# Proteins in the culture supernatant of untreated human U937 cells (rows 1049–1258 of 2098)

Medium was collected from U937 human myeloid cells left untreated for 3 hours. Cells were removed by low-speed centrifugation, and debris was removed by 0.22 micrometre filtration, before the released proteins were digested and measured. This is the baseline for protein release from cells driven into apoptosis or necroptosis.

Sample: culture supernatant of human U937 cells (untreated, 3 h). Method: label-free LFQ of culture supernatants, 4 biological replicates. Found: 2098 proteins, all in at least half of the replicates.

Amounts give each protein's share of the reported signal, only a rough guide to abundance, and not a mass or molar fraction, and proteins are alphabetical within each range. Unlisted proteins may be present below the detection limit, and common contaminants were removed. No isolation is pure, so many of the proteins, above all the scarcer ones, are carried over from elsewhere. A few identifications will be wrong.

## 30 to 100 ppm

| symbol | accession | usual location |
| --- | --- | --- |
| ACAA2 | P42765 | mitochondrion |
| ACAP1 | Q15027 | recycling endosome membrane |
| ACIN1 | Q9UKV3 | nucleus and nucleoplasm |
| ACTB | P60709 | cytoplasm and cytoskeleton |
| AIF1 | P55008 | cytoplasm and cytoskeleton |
| AIP | O00170 | cytoplasm |
| AKR7A2 | O43488 | mitochondrion and Golgi |
| ALYREF | Q86V81 | nucleus and cytoplasm |
| AP2A1 | O95782 | cell membrane and membrane |
| ARHGAP45 | Q92619 | cytoplasm and cell projection |
| ARHGEF2 | Q92974 | cytoplasm and cytoskeleton |
| ARIH1 | Q9Y4X5 | cytoplasm and nucleus |
| ASAH1 | Q13510 | lysosome and secreted |
| ATP6V1H | Q9UI12 | cytoplasmic vesicle and clathrin-coated vesicle membrane |
| BASP1 | P80723 | cell membrane and cell projection |
| BAX | Q07812 | mitochondrion and cytoplasm |
| BCCIP | Q9P287 | nucleus and cytoplasm |
| BCLAF1 | Q9NYF8 | cytoplasm and nucleus |
| BRCC3 | P46736 | nucleus and cytoplasm |
| BROX | Q5VW32 | nucleus |
| BTF3 | P20290 | cytoplasm and nucleus |
| BZW1 | Q7L1Q6 |  |
| C8orf33 | Q9H7E9 |  |
| CAMSAP2 | Q08AD1 | cytoplasm and cytoskeleton |
| CANX | P27824 | endoplasmic reticulum and mitochondrion |
| CARHSP1 | Q9Y2V2 | cytoplasm and p-body |
| CBFB | Q13951 | nucleus |
| CCAR2 | Q8N163 | nucleus and cytoplasm |
| CIAO1 | O76071 | cytoplasm |
| CKAP5 | Q14008 | cytoplasm and cytoskeleton |
| CLINT1 | Q14677 | cytoplasm and perinuclear region |
| CLNS1A | P54105 | cytoplasm and cytosol |
| CLTB | P09497 | cytoplasmic vesicle membrane and membrane |
| CLU | P10909 | secreted and cytoplasm |
| COPS2 | P61201 | cytoplasm and nucleus |
| COPS5 | Q92905 | cytoplasm and cytosol |
| COPZ1 | P61923 | cytoplasm and Golgi |
| CRKL | P46109 |  |
| CROCC | Q5TZA2 | cytoplasm and cytoskeleton |
| CTSH | P09668 | lysosome |
| CUL1 | Q13616 |  |
| CUL2 | Q13617 | nucleus |
| DCTD | P32321 |  |
| DDX46 | Q7L014 | nucleus and cajal body |
| DEK | P35659 | nucleus |
| DERA | Q9Y315 | cytoplasm and cytoplasmic granule |
| DHFR | P00374 | mitochondrion and cytoplasm |
| DIAPH1 | O60610 | cell membrane and cell projection |
| DKC1 | O60832 | nucleus and nucleolus |
| DNAJB1 | P25685 | cytoplasm and nucleus |
| DNAJC2 | Q99543 | nucleus and cytoplasm |
| DOHH | Q9BU89 |  |
| DUSP3 | P51452 | nucleus and cytoplasm |
| DYNLRB1/DYNLRB2 | Q9NP97 | cytoplasm and cytoskeleton |
| ECM1 | Q16610 | secreted and extracellular space |
| ECPAS | Q5VYK3 | endoplasmic reticulum and endosome |
| EEA1 | Q15075 | cytoplasm and early endosome membrane |
| EFL1 | Q7Z2Z2 |  |
| EHD1 | Q9H4M9 | recycling endosome membrane and early endosome membrane |
| EIF2B1 | Q14232 | cytoplasm and cytosol |
| EMILIN2 | Q9BXX0 | secreted and extracellular space |
| EPB41 | P11171 | cytoplasm and cytoskeleton |
| EPS15L1 | Q9UBC2 | cell membrane and nucleus |
| ERO1A | Q96HE7 | endoplasmic reticulum and Golgi |
| ERP44 | Q9BS26 | endoplasmic reticulum |
| ETFB | P38117 | mitochondrion |
| FAM120A | Q9NZB2 | cytoplasm and cell membrane |
| FKBP3 | Q00688 | nucleus |
| FLII | Q13045 | nucleus and cytoplasm |
| FNBP1 | Q96RU3 | cytoplasm and cytoskeleton |
| GALE | Q14376 |  |
| GDI1 | P31150 | cytoplasm and Golgi |
| GET3 | O43681 | cytoplasm and endoplasmic reticulum |
| GM2A | P17900 | lysosome |
| GMDS | O60547 |  |
| GMPPB | Q9Y5P6 | cytoplasm |
| GMPR2 | Q9P2T1 |  |
| GNB2 | P62879 | cytoplasm and perinuclear region |
| GNPNAT1 | Q96EK6 | Golgi and endosome membrane |
| GRHPR | Q9UBQ7 |  |
| GRPEL1 | Q9HAV7 | mitochondrion |
| GTF2F1 | P35269 | nucleus |
| GTF2I | P78347 | cytoplasm and nucleus |
| GTSF1 | Q8WW33 | cytoplasm |
| HDAC2 | Q92769 | nucleus and cytoplasm |
| HOMER3 | Q9NSC5 | cytoplasm and postsynaptic density |
| HSPA14 | Q0VDF9 | cytoplasm and cytosol |
| IFI16 | Q16666 | nucleus and cytoplasm |
| IGBP1 | P78318 | cytoplasm |
| ILF2 | Q12905 | nucleus and nucleolus |
| ILK | Q13418 | cell junction and focal adhesion |
| IMPA1 | P29218 | cytoplasm |
| IPO7 | O95373 | cytoplasm and nucleus |
| IRGQ | Q8WZA9 | lysosome and cytoplasmic vesicle |
| IST1 | P53990 | cytoplasmic vesicle and cytoplasm |
| KPNA6 | O60684 |  |
| KTN1 | Q86UP2 | endoplasmic reticulum |
| LCP2 | Q13094 | cytoplasm |
| LMNB2 | Q03252 | nucleus |
| LYPLA2 | O95372 | cytoplasm |
| MACF1 | Q9UPN3 | cytoplasm and cytoskeleton |
| MAN2B1 | O00754 | lysosome |
| MAP2K1 | Q02750 | cytoplasm and cytoskeleton |
| MARS1 | P56192 | cytoplasm and cytosol |
| MCMBP | Q9BTE3 | nucleus |
| MEMO1 | Q9Y316 |  |
| METAP1 | P53582 | cytoplasm |
| MOB1A | Q9H8S9 |  |
| MYG1 | Q9HB07 | nucleus and nucleoplasm |
| NAGK | Q9UJ70 |  |
| NAXE | Q8NCW5 | mitochondrion and secreted |
| NCAPH | Q15003 | nucleus and cytoplasm |
| NEDD8 | Q15843 | nucleus |
| NOLC1 | Q14978 | nucleus and nucleolus |
| NOP2 | P46087 | nucleus and nucleolus |
| NOP58 | Q9Y2X3 | nucleus and nucleolus |
| NPLOC4 | Q8TAT6 | cytoplasm and cytosol |
| NPM3 | O75607 | nucleus and nucleolus |
| NQO1 | P15559 | cytoplasm and cytosol |
| NRBP1 | Q9UHY1 | cytoplasm and cell cortex |
| NT5C2 | P49902 | cytoplasm and cytosol |
| NT5DC1 | Q5TFE4 |  |
| NUDT21 | O43809 | nucleus and cytoplasm |
| NUP93 | Q8N1F7 | nucleus and nuclear pore complex |
| OSGEP | Q9NPF4 | cytoplasm and nucleus |
| OXSR1 | O95747 | cytoplasm |
| PAAF1 | Q9BRP4 |  |
| PAPSS1 | O43252 |  |
| PCBD1 | P61457 | cytoplasm and nucleus |
| PDCD4 | Q53EL6 | nucleus and cytoplasm |
| PEX19 | P40855 | cytoplasm and peroxisome |
| PGP | A6NDG6 |  |
| PIN1 | Q13526 | nucleus and cytoplasm |
| POLE3 | Q9NRF9 | nucleus |
| POLR1C | O15160 | nucleus and nucleolus |
| POLR2B | P30876 | nucleus |
| POLR2E | P19388 | nucleus and nucleolus |
| PPA2 | Q9H2U2 | mitochondrion |
| PPIF | P30405 | mitochondrion |
| PPM1B | O75688 | cytoplasm and cytosol |
| PPME1 | Q9Y570 |  |
| PPP4C | P60510 | cytoplasm and nucleus |
| PPP6C | O00743 | mitochondrion and cytoplasm |
| PRKAR1A | P10644 | cell membrane |
| PRKAR2A | P13861 | cytoplasm and cell membrane |
| PRPF6 | O94906 | nucleus and nucleoplasm |
| PRPS2 | P11908 |  |
| PRPSAP2 | O60256 |  |
| PSMD8 | P48556 |  |
| PSMD9 | O00233 |  |
| PSPH | P78330 | cytoplasm and cytosol |
| PTPN11 | Q06124 | cytoplasm and nucleus |
| PXK | Q7Z7A4 | cytoplasm and cell membrane |
| PYM1 | Q9BRP8 | cytoplasm and nucleus |
| RAB2A/RAB2B | P61019 | endoplasmic reticulum and melanosome |
| RAE1 | P78406 | cytoplasm and nucleus |
| RAP1GDS1 | P52306 | cytoplasm and cytosol |
| RB1 | P06400 | nucleus and cytoplasm |
| RBM3 | P98179 | nucleus and cytoplasm |
| RBM39 | Q14498 | nucleus |
| RECQL | P46063 | nucleus |
| RNASEH2A | O75792 | nucleus |
| RNF114 | Q9Y508 | cytoplasm and nucleus |
| ROCK2 | O75116 | cytoplasm and cell membrane |
| RPA3 | P35244 | nucleus |
| RPE | Q96AT9 |  |
| RPRD1B | Q9NQG5 | nucleus |
| RPUSD2 | Q8IZ73 |  |
| RSU1 | Q15404 |  |
| RTRAF | Q9Y224 | nucleus and cytoplasm |
| RUFY1 | Q96T51 | early endosome membrane |
| S100A9 | P06702 | secreted and cytoplasm |
| SIRPA | P78324 | membrane |
| SLTM | Q9NWH9 | nucleus |
| SMARCC1 | Q92922 | nucleus and cytoplasm |
| SMCHD1 | A6NHR9 | chromosome |
| SNAP23 | O00161 | cell membrane and synapse |
| SNRPB/SNRPN | P14678 | cytoplasm and cytosol |
| SNU13 | P55769 | nucleus and nucleolus |
| SPART | Q8N0X7 | cytoplasm and midbody |
| SSRP1 | Q08945 | nucleus and nucleolus |
| TAOK3 | Q9H2K8 | cytoplasm and cell membrane |
| TAX1BP1 | Q86VP1 | cytoplasm and mitochondrion |
| THOC2 | Q8NI27 | nucleus and cytoplasm |
| TOP2B | Q02880 | nucleus and nucleolus |
| TRA2B | P62995 | nucleus |
| TRMT6 | Q9UJA5 | nucleus |
| TSR1 | Q2NL82 | nucleus and nucleolus |
| TTC4 | O95801 | nucleus and nucleoplasm |
| TTLL12 | Q14166 | cytoplasm and midbody |
| TUBB6 | Q9BUF5 | cytoplasm and cytoskeleton |
| TXLNG | Q9NUQ3 | nucleus and cytoplasm |
| TXNDC9 | O14530 | cytoplasm and nucleus |
| U2AF1 | Q01081 | nucleus |
| UBL5 | Q9BZL1 | cytoplasm and nucleus |
| UBQLN1 | Q9UMX0 | cytoplasm and nucleus |
| UBR4 | Q5T4S7 | cytoplasm and cytoskeleton |
| UBXN1 | Q04323 | cytoplasm |
| UFM1 | P61960 | nucleus and cytoplasm |
| UGDH | O60701 |  |
| UMPS | P11172 |  |
| UPF3B | Q9BZI7 | nucleus and cytoplasm |
| UROD | P06132 | cytoplasm and cytosol |
| USO1 | O60763 | cytoplasm and cytosol |
| USP8 | P40818 | cytoplasm and nucleus |
| VAPA | Q9P0L0 | endoplasmic reticulum and cell membrane |
| VPS4B | O75351 | late endosome membrane |
| XPOT | O43592 | nucleus and cytoplasm |
| ZBTB8OS | Q8IWT0 |  |
| ZNF622 | Q969S3 | cytoplasm and nucleus |